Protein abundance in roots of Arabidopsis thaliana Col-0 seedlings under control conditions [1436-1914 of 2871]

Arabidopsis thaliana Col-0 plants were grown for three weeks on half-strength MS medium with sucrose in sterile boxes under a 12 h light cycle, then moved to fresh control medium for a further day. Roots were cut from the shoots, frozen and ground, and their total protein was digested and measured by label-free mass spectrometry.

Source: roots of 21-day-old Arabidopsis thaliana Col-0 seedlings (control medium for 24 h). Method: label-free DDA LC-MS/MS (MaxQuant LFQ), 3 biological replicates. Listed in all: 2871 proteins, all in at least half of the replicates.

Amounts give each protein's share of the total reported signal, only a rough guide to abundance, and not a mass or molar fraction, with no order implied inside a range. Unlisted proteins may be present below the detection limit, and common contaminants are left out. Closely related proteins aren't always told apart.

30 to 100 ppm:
4-coumarate--CoA ligase-like 7 (4CLL7); ADP,ATP carrier protein 1, chloroplastic (AATP1); ABC transporter C family member 1 (ABCC1); ABC transporter F family member 1 (ABCF1); ABC transporter G family member 34 (ABCG34); ABC transporter G family member 35 (ABCG35); Nuclear cap-binding protein subunit 1 (ABH1); Calcium-transporting ATPase 10, plasma membrane-type (ACA10); Calcium-transporting ATPase 2, plasma membrane-type (ACA2); Acetyl-CoA acetyltransferase 1 (ACCT1); ATP-citrate synthase alpha chain protein 1 (ACLA-1); ATP-citrate synthase beta chain protein 2 (ACLB-2); Actin-depolymerizing factor 2 (ADF2); Adenylate kinase 3 (ADK2); Mitochondrial adenine nucleotide transporter ADNT1 (ADNT1); NADPH-dependent oxidoreductase 2-alkenal reductase (AER); AT-hook motif nuclear-localized protein 19 (AHL19); PHD finger protein ALFIN-LIKE 4 (AL4); Aldehyde dehydrogenase family 2 member B7, mitochondrial (ALDH2B7); Thiol protease aleurain (ALEU); Acetolactate synthase, chloroplastic (ALS); THO complex subunit 4A (ALY1); Allene oxide cyclase 2, chloroplastic (AOC2); Aspartic proteinase A3 (APA3); 5'-adenylylsulfate reductase 3, chloroplastic (APR3); Pumilio homolog 5 (APUM5); L-arabinokinase (ARA1); ADP-ribosylation factor 3 (ARF3); Arginase 1, mitochondrial (ARGAH1/ARGAH2).
Actin-related protein 4 (ARP4); Amidophosphoribosyltransferase 2, chloroplastic (ASE2); Aspartate aminotransferase, cytoplasmic isozyme 2 (ASP4); Chitinase family protein (AT1G02360); Thioredoxin M1, chloroplastic (At1g03680); ubiquitin-associated (UBA)/TS-N domain-containing protein (AT1G04850); 3-hydroxyisobutyryl-CoA hydrolase-like protein 5 (At1g06550); 1-aminocyclopropane-1-carboxylate oxidase homolog 1 (At1g06620); 2-oxoadipate dioxygenase/decarboxylase, chloroplastic (At1g07040); Lactoylglutathione lyase (At1g08110); xylem bark cysteine peptidase 3 (AT1G09850.1); Nucleic acid-binding%2C OB-fold-like protein (AT1G10590); Adenine nucleotide alpha hydrolases-like superfamily protein (AT1G11360); Putative pyridoxal phosphate-dependent enzyme%2C YBL036C type (AT1G11930); 1-aminocyclopropane-1-carboxylate oxidase 3 (At1g12010); ubiquinone biosynthesis COQ9-like protein (AT1G19140.1); Sugar transporter ERD6-like 4 (At1g19450); Class-II DAHP synthetase family protein (At1g22410); FKBP-like peptidyl-prolyl cis-trans isomerase family protein (At1g26550); Peptidase M20/M25/M40 family protein (At1g44820); Prolyl oligopeptidase family protein (AT1G50380); Transducin/WD40 repeat-like superfamily protein (AT1G52730); WAS/WASL-interacting family protein (AT1G55160); Probable LRR receptor-like serine/threonine-protein kinase At1g56140 (At1g56140); Leucine-rich repeat transmembrane protein kinase (AT1G56145); NAD(P)-linked oxidoreductase superfamily protein (At1g59960); Probable transcription factor At1g61730 (At1g61730); transmembrane protein%2C putative (DUF247) (AT1G65985); Translation initiation factor eIF3 subunit (AT1G66070).
SRP72 RNA-binding domain-containing protein (At1g67680); Polyketide cyclase/dehydrase and lipid transport superfamily protein (AT1G70880.1); O-methyltransferase family protein (AT1G77530); SPFH/Band 7/PHB domain-containing membrane-associated protein family (At2g03510); SH3 domain-containing protein (AT2G07360); SWIB/MDM2 domain superfamily protein (At2g14880); DNA repair ATPase-like protein (AT2G24420); AmmeMemoRadiSam system protein B (At2g25280); Uricase (At2g26230); Thioredoxin O1, mitochondrial (At2g35010); transcriptional activator (DUF662) (AT2G36410); CASP-like protein 4D2 (At2g39518); Signal peptidase complex subunit 2 (At2g39960); Calcium-binding EF-hand family protein (At2g44310); Desiccation-related protein At2g46140 (At2g46140); dihydroflavonol 4-reductase/flavanone protein (AT3G02420); Probable NADH dehydrogenase [ubiquinone] 1 alpha subcomplex subunit 12 (At3g03100); Putative H/ACA ribonucleoprotein complex subunit 1-like protein 1 (At3g03920); O-Glycosyl hydrolases family 17 protein (At3g04010); ankyrin repeat family protein (AT3G04710); Protein prenylyltransferase superfamily protein (AT3G04830); transmembrane protein%2C putative (Protein of unknown function%2C DUF538) (AT3G07470); 2Fe-2S ferredoxin-like superfamily protein (AT3G07480.1); Glycerol-3-phosphate dehydrogenase [NAD(+)] At3g07690, cytosolic (At3g07690); eukaryotic translation initiation factor 3G1 (AT3G11400); MD-2-related lipid recognition domain-containing protein / ML domain-containing protein (AT3G11780); Peroxisomal 2,4-dienoyl-CoA reductase [(3E)-enoyl-CoA-producing] (At3g12800); Small ribosomal subunit protein mS79 (rPPR3b) (At3g13160); Pectin lyase-like superfamily protein (At3g16850).
Dihydroxyacetone kinase (At3g17770); Galactose mutarotase-like superfamily protein (At3g17940); NADH dehydrogenase [ubiquinone] 1 beta subcomplex subunit 10-B (At3g18410/At1g49140); Vacuolar import/degradation%2C Vid27-related protein (At3g19240); aminopeptidase (DUF3754) (At3g19340); Leucine-rich repeat (LRR) family protein (At3g20820); NAD(P)-binding Rossmann-fold superfamily protein (At3g26770); Transducin/WD40 repeat-like superfamily protein (AT3G50590.2); Eukaryotic aspartyl protease family protein (AT3G51330); saposin B domain-containing protein (At3g51730); glycoside hydrolase family 2 protein (AT3G54440); dentin sialophosphoprotein-like protein (AT3G54760); biotin/lipoyl attachment domain-containing protein (AT3G56130); Cystathionine beta-lyase, chloroplastic (At3g57050); Importin beta-like SAD2 homolog (At3g59020); Probable fructokinase-4 (At3g59480); ARM repeat superfamily protein (At3g62530); pectinesterase (Protein of unknown function%2C DUF538) (At4g02370); Octicosapeptide/Phox/Bem1p family protein (At4g05150); Coatomer subunit zeta-3 (At4g08520); Copper amine oxidase family protein (AT4G12290.1); Ribosomal protein L7Ae/L30e/S12e/Gadd45 family protein (AT4G12600); Uncharacterized protein At4g13200, chloroplastic (At4g13200); pleckstrin homology (PH) domain-containing protein (AT4G17140.3); Probable aminotransferase TAT4 (At4g23590); Aspartate--tRNA ligase 1, cytoplasmic (At4g26870); Probable NAD(P)H dehydrogenase (quinone) FQR1-like 1 (At4g27270); SPFH/Band 7/PHB domain-containing membrane-associated protein family (At4g27585); Uncharacterized protein At4g28440 (At4g28440).
Alkaline-phosphatase-like family protein (At4g29700); ATP-dependent RNA helicase (At4g30010); Probable clathrin assembly protein At4g32285 (At4g32285); SKU5 similar 15 (AT4G37160.1); Tetratricopeptide repeat (TPR)-like superfamily protein (AT4G37210); Calcium-binding EF-hand family protein (AT4G38810.2); DNAJ heat shock N-terminal domain-containing protein (AT4G39150); SAP domain-containing protein (AT4G39680); HXXXD-type acyl-transferase family protein (At5g01210); Peptide-N4-(N-acetyl-beta-glucosaminyl)asparagine amidase A protein (AT5G05480.1); Outer membrane OMP85 family protein (AT5G05520.1); signal recognition particle binding protein (AT5G05670); Tropinone reductase homolog At5g06060 (At5g06060); Calnexin homolog 2 (At5g07340); Amidase family protein (AT5G07360); ribosomal RNA small subunit methyltransferase J (AT5G08540.1); Pyruvate kinase family protein (AT5G08570.3); NAD(P)-binding Rossmann-fold superfamily protein (At5g10730); Aspartyl protease family protein At5g10770 (At5g10770); Argininosuccinate lyase, chloroplastic (At5g10920); Glycosyl hydrolases family 31 protein (AT5G11720.1); Major facilitator superfamily protein (AT5G14120); Plastidic glucose transporter 4 (At5g16150); phosphoglucosamine mutase family protein (AT5G17530); HSP20-like chaperones superfamily protein (At5g20970); Nucleic acid-binding%2C OB-fold-like protein (AT5G35680); ARM repeat superfamily protein (AT5G36230); 2-phosphoglycolate phosphatase 1 (AT5G36700.3); Cysteine--tRNA ligase 2, cytoplasmic (At5g38830).
TLD-domain containing nucleolar protein (At5g39590); Glutathione S-transferase family protein (AT5G42150.1); Alcohol dehydrogenase-like 7 (At5g42250); Eukaryotic translation initiation factor 3 subunit 7 (eIF-3) (At5g44320); Small nuclear ribonucleoprotein family protein (AT5G44500); Molybdenum cofactor sulfurase family protein (AT5G44720); Probable protein phosphatase 2C 76 (At5g53140); Dihydrolipoyllysine-residue succinyltransferase component of 2-oxoglutarate dehydrogenase complex 1, mitochondrial (At5g55070); Bifunctional inhibitor/lipid-transfer protein/seed storage 2S albumin superfamily protein (At5g55450); isopentenyl-diphosphate delta-isomerase (AT5G55610); BNR/Asp-box repeat family protein (AT5G57700); Glucan endo-1,3-beta-glucosidase 6 (At5g58090); Malate dehydrogenase [NADP], chloroplastic (At5g58330); NAD(P)-binding Rossmann-fold superfamily protein (At5g58490); Preprotein translocase Sec%2C Sec61-beta subunit protein (AT5G60460); Aldolase-type TIM barrel family protein (AT5G64250); splicing factor (At5g64270); Octicosapeptide/Phox/Bem1p family protein (At5g64430); Serine carboxypeptidase S28 family protein (AT5G65760.1); armadillo repeat only 2 (AT5G66200.1); P-loop containing nucleoside triphosphate hydrolases superfamily protein (At5g67630); ATP synthase subunit b, chloroplastic (atpF); Defensin-like protein 195 (ATTI1); Defensin-like protein 194 (ATTI3); pEARLI1-like lipid transfer protein 1 (AZI1); BRASSINOSTEROID INSENSITIVE 1-associated receptor kinase 1 (BAK1/SERK1); Beta carbonic anhydrase 2, chloroplastic (BCA2); Biotin carboxyl carrier protein of acetyl-CoA carboxylase 1, chloroplastic (BCCP1/BCCP2); Beta-adaptin-like protein A (BETAA-AD).
Beta-galactosidase 1 (BGAL1); Beta-galactosidase 6 (BGAL6); Beta-galactosidase 9 (BGAL9); Beta-glucosidase 15 (BGLU15); Beta-glucosidase 16 (BGLU16); Beta-D-glucopyranosyl abscisate beta-glucosidase (BGLU18); Protein BOBBER 1 (BOB1); Mitochondrial carnitine/acylcarnitine carrier-like protein (BOU); Vacuolar-sorting protein BRO1 (BRO1); Serine/threonine-protein kinase BSK8 (BSK8); Serine/threonine-protein phosphatase BSL1 (BSL1); Serine/threonine-protein phosphatase BSL3 (BSL3/BSL2); Cell wall / vacuolar inhibitor of fructosidase 1 (C/VIF1); Protein C2-DOMAIN ABA-RELATED 8 (CAR8); Receptor-like cytoplasmic kinase 1 (CARK1); Casparian strip membrane protein 2 (CASP2); Cathepsin B-like protease 3 (CATHB3); Cinnamoyl-CoA reductase 1 (CCR1); T-complex protein 1 subunit zeta 2 (CCT6B); Cyclin-dependent kinase A-1 (CDKA-1); Pre-mRNA cleavage factor Im 25 kDa subunit 2 (CFIS2); Cystathionine gamma-synthase 1, chloroplastic (CGS1); NADH dehydrogenase [ubiquinone] 1 beta subcomplex subunit 9 (CIB22); Clathrin light chain 2 (CLC2); Protein CLMP1 (CLMP1); Chloroplastic ATP-dependent Clp protease proteolytic subunit 1 (clpP1); ATP-dependent Clp protease proteolytic subunit 2, mitochondrial (CLPP2); ATP-dependent Clp protease proteolytic subunit 3, chloroplastic (CLPP3); ATP-dependent Clp protease proteolytic subunit-related protein 3, chloroplastic (CLPR3).
Coronatine-insensitive protein 1 (COI1); Cytochrome c oxidase subunit 5b-1, mitochondrial (COX5B-1); N-carbamoylputrescine amidase (CPA); Calcium-dependent protein kinase 11 (CPK11/CPK4); Calcium-dependent protein kinase 29 (CPK29); Calcium-dependent protein kinase 32 (CPK32); Calcium-dependent protein kinase 5 (CPK5); 10 kDa chaperonin 2, chloroplastic (CPN10-2); Coproporphyrinogen-III oxidase 1, chloroplastic (CPX1); COP9 signalosome complex subunit 4 (CSN4); Cold shock domain-containing protein 4 (CSP4); Cullin-1 (CUL1); Protein CURVATURE THYLAKOID 1B, chloroplastic (CURT1B); Probable carboxylesterase 2 (CXE2); Fructose-1,6-bisphosphatase, cytosolic (CYFBP); Peptidyl-prolyl cis-trans isomerase CYP19-3 (CYP19-3); Peptidyl-prolyl cis-trans isomerase CYP38, chloroplastic (CYP38); Cytochrome P450 71A20 (CYP71A20); Cytochrome P450 71B23 (CYP71B23); Mannose-1-phosphate guanylyltransferase 1 (CYT1); Cytochrome B5 isoform C (CYTB5-C); Protein DNA-DAMAGE INDUCIBLE 1 (DDI1); DEK domain-containing chromatin-associated protein 2 (DEK2); Diacylglycerol kinase 3 (DGK3); Glutathione S-transferase DHAR3, chloroplastic (DHAR3); Phospho-2-dehydro-3-deoxyheptonate aldolase 2, chloroplastic (DHS2); Dicarboxylate transporter 2.1, chloroplastic (DIT2-1); Protein DJ-1 homolog D (DJ1D); Protein DMP1 (DMP1).
4-alpha-glucanotransferase DPE2 (DPE2); Developmentally-regulated G-protein 3 (DRG3); Phragmoplastin DRP1C (DRP1C); Dynamin-2B (DRP2B); Dynamin-related protein 3A (DRP3A); Golgi apparatus membrane protein-like protein ECHIDNA (ECH); Enoyl-CoA delta isomerase 2, peroxisomal (ECI2); Very-long-chain enoyl-CoA reductase (ECR); Eukaryotic translation initiation factor 6-2 (EIF6-2); Dihydrolipoyllysine-residue acetyltransferase component 5 of pyruvate dehydrogenase complex, chloroplastic (EMB3003); Cytosolic enolase 3 (ENO3); Early nodulin-like protein 14 (ENODL14); Early nodulin-like protein 9 (ENODL9); Equilibrative nucleotide transporter 1 (ENT1); Expansin-like B1 (EXLB1); Expansin-A9 (EXPA9); Fatty-acid-binding protein 1 (FAP1); Protein FATTY ACID EXPORT 1, chloroplastic (FAX1); Farnesylcysteine lyase (FCLY); Receptor-like protein kinase FERONIA (FER); Ferritin-4, chloroplastic (FER4); Bifunctional riboflavin kinase/FMN phosphatase (FHY); Mitochondrial fission 1 protein A (FIS1A); Peptidyl-prolyl cis-trans isomerase FKBP15-2 (FKBP15-2); Fasciclin-like arabinogalactan protein 6 (FLA6); NADH dehydrogenase [ubiquinone] iron-sulfur protein 4, mitochondrial (FRO1); Gamma carbonic anhydrase 1, mitochondrial (GAMMACA1); Nuclear pore complex protein GP210 (GB210); Golgin candidate 6 (GC6).
GLABROUS1 enhancer-binding protein-like (GEBPL); ATPase GET3A (GET3A); Glutathione hydrolase 1 (GGT1); Glutathione hydrolase 3 (GGT3); Glycine dehydrogenase (decarboxylating) 2, mitochondrial (GLDP2); Ferredoxin-dependent glutamate synthase 1, chloroplastic/mitochondrial (GLU1); Hydroxyacylglutathione hydrolase cytoplasmic (GLX2-2); D-glycerate 3-kinase, chloroplastic (GLYK); GCN5-related N-acetyltransferase 8 (GNAT8); Probable glutathione peroxidase 5 (GPX5); Glycine-rich protein 3 short isoform (GRP3S); Glutaredoxin-C1 (GRXC1); Glutaredoxin-C4 (GRXC4); Monothiol glutaredoxin-S17 (GRXS17); Glutathione S-transferase T1 (GSTT1); Glutathione S-transferase U1 (GSTU1); Glutathione S-transferase U9 (GSTU9); L-gulonolactone oxidase 2 (GULLO2); Protein HIGH ARSENIC CONTENT 1, mitochondrial (HAC1); Histone deacetylase HDT3 (HDT3); Delta-aminolevulinic acid dehydratase 1, chloroplastic (HEMB1); Hypersensitive-induced response protein 2 (HIR2); Histidinol dehydrogenase, chloroplastic (HISN8); Protein HEAT INTOLERANT 4 (HIT4); Protein HLB1 (HLB1); High mobility group B protein 4 (HMGB4); Hsp70-Hsp90 organizing protein 1 (HOP1); Glycerate dehydrogenase HPR, peroxisomal (HPR); Stress-response A/B barrel domain-containing protein HS1 (HS1).
Heat shock 70 kDa protein 7, chloroplastic (HSP70-7); Indole glucosinolate O-methyltransferase 1 (IGMT1/IGMT4/IGMT2/…); Indole glucosinolate O-methyltransferase 5 (IGMT5); IAA-amino acid hydrolase ILR1-like 4 (ILL4); 3-isopropylmalate dehydrogenase 3, chloroplastic (IMDH3); Isopentenyl-diphosphate Delta-isomerase I, chloroplastic (IPP1); Protein IQ-DOMAIN 32 (IQD32); Inositol-tetrakisphosphate 1-kinase 1 (ITPK1); 2-dehydro-3-deoxyphosphooctonate aldolase 1 (KDSA1); 3-deoxy-manno-octulosonate cytidylyltransferase, mitochondrial (KDSB); Kunitz trypsin inhibitor 1 (KTI1); Long chain acyl-CoA synthetase 6, peroxisomal (LACS6); Long chain acyl-CoA synthetase 8 (LACS8); Leucine aminopeptidase (LKHA4); Lon protease homolog 1, mitochondrial (LON1); Probable leucine-rich repeat receptor-like serine/threonine-protein kinase At3g14840 (LRR-RLK); Protein mago nashi homolog (MAGO); Protein METHYLENE BLUE SENSITIVITY 2 (MBS2); Malate dehydrogenase 2, cytoplasmic (MDH2); Mediator of RNA polymerase II transcription subunit 12 (MED12); Methylesterase 2 (MES2); Methylesterase 3 (MES3); GrpE protein homolog 2, mitochondrial (Mge2); MICOS complex subunit MIC60, mitochondrial (MIC60); Monooxygenase 2 (MO2); Multiple organellar RNA editing factor 8, chloroplastic/mitochondrial (MORF8); Mitogen-activated protein kinase 4 (MPK4); Peptide methionine sulfoxide reductase A2 (MRSA2); Membrane steroid-binding protein 2 (MSBP2).
Monosaccharide-sensing protein 1 (MSSP1); Cytochrome b (MT-CYB); Mitochondrial outer membrane import complex protein METAXIN (MTX1); Inactive GDSL esterase/lipase-like protein 25 (MVP1); Nucleosome assembly protein 1;3 (NAP1;3); External alternative NAD(P)H-ubiquinone oxidoreductase B2, mitochondrial (NDB2); Nucleoside diphosphate kinase II, chloroplastic (NDPK2); Protein NRT1/ PTR FAMILY 6.3 (NPF6.3); Protein NRT1/ PTR FAMILY 8.3 (NPF8.3); Novel plant SNARE 13 (NPSN13); Nuclear transport factor 2A (NTF2A); Nudix hydrolase 1 (NUDT1); Nudix hydrolase 7 (NUDT7); Nuclear pore complex protein NUP155 (NUP155); Nuclear pore complex protein NUP93A (NUP93A); Organellar oligopeptidase A, chloroplastic/mitochondrial (OOP); Glutamine--tRNA ligase, cytoplasmic (OVA9); Prolyl 4-hydroxylase 5 (P4H5); Pantothenate kinase 2 (PANK2); Purple acid phosphatase 22 (PAP22); Patellin-6 (PATL6); Proteasome subunit beta type-7-B (PBB2/PBB1); Defensin-like protein 1 (PDF2.3); Pyruvate dehydrogenase E1 component subunit alpha-3, chloroplastic (PDH-E1 ALPHA); Protein disulfide isomerase-like 1-6 (PDIL1-6); Pyridoxal 5'-phosphate synthase subunit PDX1.3 (PDX13); Peroxidase 31 (PER31); Peroxidase 59 (PER59); Peroxidase 73 (PER73).
Prefoldin subunit 6 (PFD6); Pyrophosphate--fructose 6-phosphate 1-phosphotransferase subunit beta 2 (PFP-BETA2); Probable 6-phosphogluconolactonase 2 (PGL2); Pleckstrin homology domain-containing protein 1 (PH1); Prohibitin-4, mitochondrial (PHB4); Prohibitin-6, mitochondrial (PHB6); Phytochrome B (PHYB/PHYD); Peptidyl-prolyl cis-trans isomerase Pin1 (PIN1); Proline iminopeptidase (PIP); Probable aquaporin PIP1-4 (PIP1.4); Plant intracellular Ras-group-related LRR protein 9 (PIRL9); Pyridoxal kinase (PK); Patatin-like protein 2 (PLP2); Peroxisomal and mitochondrial division factor 2 (PMD2); Pectinesterase 2 (PME2); Soluble inorganic pyrophosphatase 5 (PPA5/PPA1); Pyruvate, phosphate dikinase 1, chloroplastic (PPDK); Phosphoenolpyruvate/phosphate translocator 1, chloroplastic (PPT1); PRA1 family protein F3 (PRA1F3); Pyrroline-5-carboxylate reductase (PROC1); Pre-mRNA-processing factor 19 homolog 2 (PRP19B); Pre-mRNA-processing-splicing factor 8A (PRP8A); Ribose-phosphate pyrophosphokinase 5, chloroplastic (PRS5); Photosystem I reaction center subunit IV B, chloroplastic (PSAE2); Phosphoserine aminotransferase 2, chloroplastic (PSAT2); Oxygen-evolving enhancer protein 1-2, chloroplastic (PSBO2); Photosystem II 10 kDa polypeptide, chloroplastic (PSBR); Phosphatidylinositol 3,4,5-trisphosphate 3-phosphatase and protein-tyrosine-phosphatase PTEN2A (PTEN2A); PTI1-like tyrosine-protein kinase 1 (PTI11).
Protein-tyrosine-phosphatase PTP1 (PTP1); Vesicle-associated protein 1-1 (PVA11); Vesicle-associated protein 1-2 (PVA12); Probable peroxygenase 4 (PXG4); Beta-ureidopropionase (PYD3); Abscisic acid receptor PYL1 (PYL1); Nicotinate-nucleotide pyrophosphorylase [carboxylating], chloroplastic (QPT); Ras-related protein RABA1d (RABA1D/RABA1F/RABA1G); Ras-related protein RABA4a (RABA4A); Ras-related protein RABB1b (RABB1B); Ras-related protein RABD1 (RABD1); Ras-related protein RABF1 (RABF1); Polyadenylate-binding protein RBP45A (RBP45A); Polyadenylate-binding protein RBP45B (RBP45B); Polyadenylate-binding protein RBP45C (RBP45C); Ribokinase (RBSK); Cysteine protease RD19A (RD19A); Remorin 1.4 (REM1.4); Protein RETICULATA-RELATED 3, chloroplastic (RER3); Probable galactinol--sucrose galactosyltransferase 6 (RFS6); Probable UDP-arabinopyranose mutase 5 (RGP5); DEAD-box ATP-dependent RNA helicase 37 (RH37); Trifunctional UDP-glucose 4,6-dehydratase/UDP-4-keto-6-deoxy-D-glucose 3,5-epimerase/UDP-4-keto-L-rhamnose-reductase RHM1 (RHM1); RuvB-like protein 1 (RIN1); Ribulose-5-phosphate-3-epimerase, chloroplastic (RPE); Large ribosomal subunit protein uL13w (RPL13AD); Large ribosomal subunit protein eL14z (RPL14A); Large ribosomal subunit protein eL27y (RPL27B); Large ribosomal subunit protein eL34z (RPL34A).
Large ribosomal subunit protein eL42z/eL42y (RPL36AA); 26S proteasome regulatory subunit RPN13 (RPN13); Large ribosomal subunit protein P1y (RPP1C); Large ribosomal subunit protein P3y (RPP3B); Small ribosomal subunit protein uS17x (RPS11C); Small ribosomal subunit protein uS11x (RPS14C); Small ribosomal subunit protein eS27w (RPS27D); Small ribosomal subunit protein uS14z/uS14y/uS14x (RPS29A); Small ribosomal subunit protein uS4y (RPS9C); Serine/arginine-rich splicing factor RS41 (RS41/RS40); Serine/arginine-rich splicing factor RSZ22 (RSZ22/RSZ21/RSZ22A); Reticulon-like protein B3 (RTNLB3); Reticulon-like protein B5 (RTNLB5); Reticulon-like protein B8 (RTNLB8); Stearoyl-[acyl-carrier-protein] 9-desaturase 5, chloroplastic (S-ACP-DES5); Stearoyl-[acyl-carrier-protein] 9-desaturase 6, chloroplastic (S-ACP-DES6); Secretory carrier-associated membrane protein 3 (SCAMP3); Scarecrow-like protein 5 (SCL5); Serine carboxypeptidase-like 12 (SCPL12); Serine carboxypeptidase 24 (SCPL24); Serine carboxypeptidase-like 26 (SCPL26); Exocyst complex component SEC10a (SEC10a); Berberine bridge enzyme-like 1 (SEC1A); Protein transport protein SEC24 A (SEC24A); Exocyst complex component SEC8 (SEC8); Protein SGT1 homolog B (SGT1B); Serine hydroxymethyltransferase 2, mitochondrial (SHM2); Monocopper oxidase-like protein SKS1 (SKS1); Small nuclear ribonucleoprotein SmD3b (SMD3B).
Cytosolic sulfotransferase 16 (SOT16); Serine/arginine-rich-splicing factor SR34 (SR34); Protein STRICTOSIDINE SYNTHASE-LIKE 9 (SSL9); Thiosulfate sulfurtransferase 16, chloroplastic (STR16); Thiosulfate/3-mercaptopyruvate sulfurtransferase 2 (STR2); Protein THYLAKOID FORMATION 1, chloroplastic (THF1); Thiamine thiazole synthase, chloroplastic (THI1); Short-chain dehydrogenase TIC 32, chloroplastic (TIC32); Mitochondrial import inner membrane translocase subunit TIM10 (TIM10); Mitochondrial import inner membrane translocase subunit TIM9 (TIM9); Transmembrane 9 superfamily member 11 (TMN11); Transmembrane 9 superfamily member 3 (TMN3); TOM1-like protein 3 (TOL3); Tetraspanin-20 (TOM2AH1); Serine/threonine-protein phosphatase PP1 isozyme 2 (TOPP2); Probable alpha,alpha-trehalose-phosphate synthase [UDP-forming] 7 (TPS7); Probable alpha,alpha-trehalose-phosphate synthase [UDP-forming] 8 (TPS8); Thioredoxin H2 (TRX2); Ubiquitin C-terminal hydrolase 13 (UBP13); Oligouridylate-binding protein 1C (UBP1C); Ubiquitin carboxyl-terminal hydrolase 6 (UBP6); Ubiquitin carboxyl-terminal hydrolase 2 (UCH2); Ubiquitin-conjugating enzyme E2 variant 1C (UEV1C); UTP--glucose-1-phosphate uridylyltransferase 1 (UGP1); UDP-glycosyltransferase 71C5 (UGT71C5); UDP-glycosyltransferase 73B1 (UGT73B1); UDP-glycosyltransferase 79B2 (UGT79B2); Uridine kinase-like protein 3 (UKL3); E3 ubiquitin-protein ligase UPL2 (UPL2).
UDP-glucuronic acid decarboxylase 2 (UXS2/UXS4); UDP-glucuronic acid decarboxylase 3 (UXS3); Mitochondrial outer membrane protein porin 4 (VDAC4); V-type proton ATPase subunit G2 (VHA-G2); Serine/threonine-protein kinase VIK (VIK); Vacuolar protein-sorting-associated protein 11 homolog (VPS11); Vacuolar sorting protein 18 (VPS18); Vacuolar protein sorting-associated protein 26B (VPS26B); Vacuolar protein sorting-associated protein 29 (VPS29); B3 domain-containing transcription factor VRN1 (VRN1); Vacuolar-sorting receptor 7 (VSR7); 2-methyl-6-phytyl-1,4-hydroquinone methyltransferase, chloroplastic (VTE3); Vesicle transport v-SNARE 11 (VTI11); Xylulose kinase 2 (XK2); VAMP-like protein YKT61 (YKT61).